# Mus musculus Nap1l4 Nucleosome assembly protein 1-like 4 (entries 1 to 231 of 463)

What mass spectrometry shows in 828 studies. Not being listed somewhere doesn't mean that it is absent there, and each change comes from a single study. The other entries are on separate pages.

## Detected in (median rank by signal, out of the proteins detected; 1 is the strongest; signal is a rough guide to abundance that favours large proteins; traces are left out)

* full-grown oocytes	rank 100 of 3200 (2 studies, 76 to 120)
* late 1-cell embryo	rank 130 of 5200 (2 studies, 100 to 160)
* IMG microglial cells	rank 160 of 7700 (2 studies, 55 to 270)
* late 2-cell embryo	rank 140 of 5200 (2 studies, 110 to 160)
* lens	rank 110 of 3100 (2 studies, 100 to 110)
* oocytes and preimplantation embryos	rank 110 of 2600 (1 study)
* lens fiber cells	rank 110 of 2300 (1 study)
* MII oocytes	rank 150 of 3800 (4 studies, 110 to 220)
* pancreatic cancer cells	rank 200 of 7100 (1 study)
* germinal vesicle oocytes	rank 170 of 3800 (2 studies, 150 to 190)
* 1-cell embryo	rank 130 of 2000 (2 studies, 110 to 150)
* 8-cell embryo	rank 130 of 1900 (4 studies, 110 to 190)
* 2-cell embryo	rank 130 of 1800 (2 studies, 110 to 140)
* mini-oocytes	rank 240 of 6000 (1 study)
* 4-cell embryo	rank 130 of 1700 (4 studies, 100 to 160)
* spinal cord stem cell cultures	rank 230 of 4900 (1 study)
* neuroblastoma tumor	rank 320 of 8200 (2 studies, 220 to 410)
* embryonic cerebral cortex	rank 280 of 6200 (2 studies, 200 to 360)
* oocytes	rank 160 of 2000 (7 studies, 56 to 320)
* cortical neurons (Mus musculus with West Nile virus)	rank 250 of 4800 (1 study)
* metaphase II oocytes	rank 160 of 1600 (1 study)
* morula	rank 190 of 2400 (4 studies, 110 to 190)
* anterior presomitic mesoderm	rank 340 of 7500 (1 study)
* posterior presomitic mesoderm	rank 340 of 7400 (1 study)
* round spermatids	rank 330 of 6100 (2 studies, 200 to 460)
* Th2 cells	rank 370 of 7200 (2 studies, 250 to 480)
* thymus	rank 400 of 7800 (3 studies, 260 to 600)
* somites	rank 400 of 7500 (1 study)
* GT1-7 cells	rank 300 of 3700 (1 study)
* Hoxb8-derived macrophages	rank 330 of 4300 (1 study)
* cortical cultures (Mus musculus with Human alphaherpesvirus 1)	rank 330 of 4100 (1 study)
* preCFU-E bone marrow progenitors	rank 340 of 4400 (1 study)
* Hepa 1-6 cells	rank 410 of 6100 (2 studies, 330 to 480)
* leukemia stem cells	rank 410 of 6100 (2 studies, 220 to 590)
* bone marrow inflammatory monocytes	rank 430 of 6700 (1 study)
* spleen T cells	rank 300 of 3300 (1 study)
* Renca cells	rank 160 of 920 (1 study)
* renal proximal tubule cells	rank 240 of 2000 (1 study)
* preMegE bone marrow progenitors	rank 350 of 4200 (1 study)
* small cell lung cancer cells	rank 410 of 5700 (1 study)
* spermatocytes	rank 460 of 7000 (1 study)
* tail tendon	rank 280 of 2300 (1 study)
* CD8+ T cells	rank 470 of 6500 (15 studies, middle half 330 to 780)
* activated splenocytes	rank 420 of 5000 (1 study)
* NCU10K cells	rank 350 of 3600 (1 study)
* astrocytes	rank 480 of 6800 (2 studies, 390 to 580)
* spinal cord macrophages	rank 540 of 8400 (1 study)
* lung tumor-derived cells	rank 250 of 1800 (1 study)
* calvarial osteoblasts	rank 430 of 4800 (1 study)
* retinal progenitor cells	rank 420 of 4700 (1 study)
* KPK cells	rank 380 of 3700 (1 study)
* C2C12 cells	rank 490 of 6100 (2 studies, 78 to 900)
* bone marrow pro/pre-B cells	rank 420 of 4200 (1 study)
* pre-B cells	rank 360 of 3000 (2 studies, 250 to 460)
* cardiac outflow tract	rank 520 of 6200 (1 study)
* cortical neurons	rank 480 of 4900 (9 studies, middle half 460 to 580)
* midbrain	rank 490 of 5100 (1 study)
* cortical cultures	rank 370 of 2700 (2 studies, 360 to 370)
* spermatogonia	rank 560 of 5900 (2 studies, 420 to 700)
* testis	rank 520 of 5200 (9 studies, middle half 380 to 710)
* peripheral nerve	rank 400 of 2900 (1 study)
* neocortex	rank 530 of 5100 (1 study)
* blood progenitor cells	rank 680 of 8300 (1 study)
* fetal liver HSPCs	rank 460 of 3800 (1 study)
* spleen	rank 590 of 6100 (13 studies, middle half 510 to 640)
* Hoxb8 progenitor cells	rank 530 of 4800 (1 study)
* hippocampal neurons	rank 650 of 7300 (2 studies, 370 to 940)
* gonadal adipose tissue	rank 610 of 6400 (1 study)
* blastocyst	rank 500 of 4200 (5 studies, 280 to 1700)
* macrophages	rank 590 of 5500 (2 studies, 570 to 610)
* γδT17 cells	rank 630 of 6100 (1 study)
* CD4+ T cells	rank 630 of 6100 (9 studies, middle half 420 to 760)
* cultured microglia	rank 680 of 7000 (1 study)
* cytotoxic T cells	rank 660 of 6600 (5 studies, 520 to 790)
* sciatic nerve	rank 610 of 5500 (6 studies, 330 to 780)
* activated B cells	rank 730 of 7800 (2 studies, 660 to 800)
* embryo	rank 610 of 5400 (2 studies, 280 to 940)
* activated T cells	rank 400 of 2300 (1 study)
* bEnd.3 cells	rank 610 of 5300 (2 studies, 550 to 670)
* naive CD8+ T cells	rank 580 of 4700 (2 studies, 480 to 680)
* marginal zone B cells	rank 590 of 4900 (1 study)
* splenic marginal zone B cells	rank 590 of 4900 (1 study)
* monocytic MDSCs	rank 380 of 1900 (1 study)
* hematopoietic stem cells	rank 630 of 5100 (2 studies, 110 to 1200)
* bone marrow neutrophils	rank 570 of 4000 (3 studies, 290 to 940)
* splenic CD4+ T cells	rank 370 of 1700 (1 study)
* thoracic aorta	rank 800 of 7900 (1 study)
* BV-2 cells	rank 700 of 6000 (5 studies, 350 to 1000)
* inhibitory forebrain neurons	rank 560 of 3800 (1 study)
* osteoclasts	rank 540 of 3400 (1 study)
* tenocytes	rank 720 of 6200 (1 study)
* C2C12 myoblasts	rank 380 of 1700 (1 study)
* skeletal muscle	rank 530 of 3200 (17 studies, middle half 430 to 670)
* hematopoietic progenitor cells	rank 770 of 6600 (1 study)
* T cells	rank 680 of 5100 (4 studies, 370 to 1300)
* Paneth cells	rank 640 of 4600 (1 study)
* hepatoma cells	rank 900 of 8600 (1 study)
* large intestine	rank 830 of 7300 (1 study)
* peritoneal mast cells	rank 670 of 4700 (1 study)
* MutuDC cells	rank 790 of 6400 (1 study)
* gonadal white adipocytes	rank 860 of 7600 (1 study)
* lineage-negative bone marrow cells	rank 620 of 4000 (1 study)
* brainstem	rank 700 of 5000 (2 studies, 510 to 890)
* head	rank 760 of 5800 (1 study)
* back skin	rank 600 of 3600 (1 study)
* Paneth cells (Mus musculus with Salmonella enterica)	rank 680 of 4600 (1 study)
* pancreatic islets	rank 760 of 5700 (6 studies, 460 to 1100)
* dorsal root ganglion	rank 890 of 7900 (3 studies, 890 to 980)
* Th17 cells	rank 680 of 4600 (2 studies, 420 to 950)
* peritoneal macrophages	rank 840 of 6800 (1 study)
* pancreatic epithelial cells	rank 740 of 5400 (1 study)
* ventral tegmental area	rank 580 of 3200 (1 study)
* reticulocytes	rank 460 of 2000 (1 study)
* microglia	rank 780 of 5600 (10 studies, middle half 670 to 1100)
* bone marrow stromal cells	rank 300 of 800 (1 study)
* embryonic stem cells	rank 740 of 4900 (26 studies, middle half 480 to 1100)
* bone marrow monocytes	rank 670 of 4100 (1 study)
* lung fibroblasts	rank 890 of 7100 (1 study)
* natural killer cells	rank 720 of 4600 (1 study)
* neural stem cells	rank 640 of 3600 (4 studies, 410 to 680)
* sublingual gland	rank 660 of 3900 (1 study)
* pluripotent stem cells	rank 900 of 7000 (1 study)
* lung neutrophils	rank 680 of 4000 (2 studies, 400 to 960)
* peritoneal exudate cells	rank 740 of 4700 (1 study)
* intestine	rank 950 of 7600 (3 studies, 370 to 1700)
* muscle stem cells	rank 840 of 5900 (2 studies, 710 to 960)
* spleen B cells	rank 840 of 5900 (2 studies, 790 to 890)
* mIMCD-3 cells	rank 790 of 5100 (2 studies, 700 to 880)
* rectus femoris muscle	rank 580 of 2700 (1 study)
* RIL-175 cells	rank 490 of 1900 (1 study)
* lung	rank 800 of 5000 (22 studies, middle half 710 to 970)
* RAW264.7 cells	rank 800 of 4900 (5 studies, 340 to 1100)
* NIH-3T3 cells	rank 770 of 4600 (8 studies, middle half 560 to 880)
* embryo head	rank 980 of 7400 (1 study)
* blood plasma	rank 480 of 1700 (2 studies, 240 to 720)
* C2C12 myotubes	rank 700 of 3700 (4 studies, 560 to 1600)
* LSK hematopoietic stem and progenitor cells	rank 450 of 1500 (1 study)
* Ba/F3 cells	rank 810 of 4900 (3 studies, 420 to 1100)
* neural progenitor cells	rank 560 of 2400 (3 studies, 360 to 590)
* naive CD4+ T cells	rank 690 of 3500 (4 studies, 420 to 1700)
* BMA3.1A7 cells	rank 870 of 5500 (1 study)
* kidney abscess (Mus musculus with Staphylococcus aureus)	rank 540 of 2100 (1 study)
* Neuro-2a cells	rank 850 of 5200 (4 studies, 600 to 1100)
* neural retina	rank 930 of 6200 (2 studies, 870 to 1000)
* right ventricle	rank 830 of 4800 (4 studies, 530 to 980)
* corpus callosum	rank 860 of 5100 (2 studies, 710 to 1000)
* heart infarct border zone	rank 650 of 2900 (1 study)
* muscle	rank 710 of 3500 (3 studies, 450 to 760)
* ovary	rank 1000 of 6900 (2 studies, 780 to 1200)
* soleus muscle	rank 720 of 3500 (8 studies, middle half 610 to 800)
* stomach	rank 1100 of 7700 (3 studies, 940 to 1100)
* forearm bone	rank 980 of 6400 (1 study)
* liver endothelial cells	rank 790 of 4100 (1 study)
* diaphragm	rank 960 of 6100 (1 study)
* TtT/GF cells	rank 540 of 2000 (1 study)
* blood myeloid cells	rank 960 of 6000 (1 study)
* kidney glomerulus	rank 1200 of 8800 (1 study)
* prefrontal cortex	rank 930 of 5600 (4 studies, 680 to 2300)
* striatum	rank 870 of 4900 (10 studies, middle half 670 to 1300)
* extensor digitorum longus muscle	rank 730 of 3400 (2 studies, 660 to 800)
* paw skin	rank 1000 of 6900 (2 studies, 920 to 1200)
* tendon	rank 760 of 3600 (1 study)
* primary neurons	rank 890 of 5000 (2 studies, 560 to 1200)
* cultured hippocampal neurons	rank 840 of 4400 (1 study)
* intestinal organoids	rank 850 of 4600 (3 studies, 700 to 860)
* left ventricle	rank 870 of 4700 (6 studies, 590 to 1300)
* podocytes	rank 940 of 5500 (2 studies, 890 to 990)
* NSC-34 cells	rank 1000 of 6300 (1 study)
* KP-1 cells	rank 770 of 3600 (1 study)
* AML12 cells	rank 820 of 4100 (3 studies, 760 to 1100)
* cortical GFP-negative cells	rank 810 of 3900 (2 studies, 730 to 890)
* primary myoblasts	rank 920 of 5000 (2 studies, 380 to 1500)
* motor cortex	rank 590 of 2100 (1 study)
* granulosa cells	rank 740 of 3200 (1 study)
* cerebral cortex	rank 900 of 4800 (14 studies, middle half 850 to 1100)
* heart	rank 780 of 3500 (34 studies, middle half 640 to 960)
* cardiac endothelial cells	rank 600 of 2100 (1 study)
* femur	rank 1000 of 6200 (1 study)
* reprogrammed hepatocytes	rank 810 of 3800 (1 study)
* hypothalamus	rank 830 of 3900 (9 studies, middle half 820 to 1400)
* abscess interface (Mus musculus with Staphylococcus aureus)	rank 620 of 2200 (1 study)
* cortex	rank 860 of 4200 (3 studies, 830 to 1800)
* MIN6 cells	rank 1000 of 5600 (2 studies, 650 to 1400)
* iKras PDAC cells	rank 960 of 5100 (1 study)
* cortico-hippocampal neurons	rank 830 of 3800 (1 study)
* preosteoclasts	rank 1000 of 5600 (1 study)
* brain	rank 900 of 4400 (44 studies, middle half 670 to 1300)
* kidney medullary cells	rank 880 of 4200 (1 study)
* pancreas	rank 940 of 4800 (4 studies, 210 to 1200)
* submandibular gland	rank 850 of 3900 (1 study)
* bone marrow	rank 910 of 4400 (4 studies, 550 to 960)
* frontal cortex	rank 1000 of 5400 (2 studies, 660 to 1400)
* spinal cord	rank 790 of 3300 (5 studies, 530 to 1100)
* liver sinusoidal endothelial cells	rank 1100 of 6500 (1 study)
* epididymal white adipose tissue	rank 1000 of 5500 (4 studies, 900 to 1700)
* tibialis anterior muscle	rank 610 of 1900 (4 studies, 330 to 880)
* lung tumor	rank 1000 of 5000 (2 studies, 390 to 1600)
* mixed forebrain culture	rank 810 of 3300 (1 study)
* gastruloids	rank 1000 of 5000 (1 study)
* lung adenocarcinoma cells	rank 1100 of 5500 (1 study)
* T-cell blasts	rank 920 of 4100 (1 study)
* forepaw	rank 840 of 3500 (1 study)
* adipose tissue	rank 1200 of 6500 (1 study)
* mast cells	rank 1200 of 6600 (1 study)
* pelvis	rank 1100 of 6100 (1 study)
* gastrocnemius muscle	rank 810 of 3100 (6 studies, 260 to 1100)
* quadriceps muscle	rank 810 of 3100 (3 studies, 800 to 950)
* glomeruli	rank 1400 of 9700 (1 study)
* heart left ventricle	rank 740 of 2500 (6 studies, 560 to 1500)
* B16 cells	rank 1100 of 5600 (1 study)
* blood basophils	rank 900 of 3700 (1 study)
* RAW264.7 cells (Mus musculus with Streptococcus suis)	rank 790 of 2800 (1 study)
* AML cells	rank 1100 of 5600 (1 study)
* suprachiasmatic nucleus	rank 580 of 1500 (1 study)
* lacrimal gland	rank 570 of 1500 (1 study)
* brown adipose tissue	rank 920 of 3800 (12 studies, middle half 790 to 1000)
* aorta	rank 900 of 3600 (5 studies, 410 to 3000)
* skin fibroblasts	rank 1100 of 5400 (1 study)
* pericytes	rank 1100 of 5000 (1 study)
* induced regulatory T cells	rank 930 of 3800 (1 study)
* forebrain excitatory neurons	rank 1000 of 4700 (1 study)
* lymph node T cells	rank 1300 of 7000 (1 study)
* dorsal root ganglion macrophages	rank 660 of 1900 (1 study)
* subcutaneous adipose tissue	rank 1200 of 6200 (2 studies, 690 to 1700)
* cardiomyocytes	rank 610 of 1600 (4 studies, 560 to 980)
* trachea	rank 550 of 1300 (1 study)
* subcutaneous white adipose tissue	rank 1200 of 6100 (3 studies, 670 to 1300)
* immortalized macrophages	rank 910 of 3400 (2 studies, 750 to 1100)
* visceral adipose tissue	rank 1200 of 6300 (2 studies, 700 to 1800)
* LM3 cells	rank 1200 of 5800 (1 study)
* Purkinje cells	rank 820 of 2600 (1 study)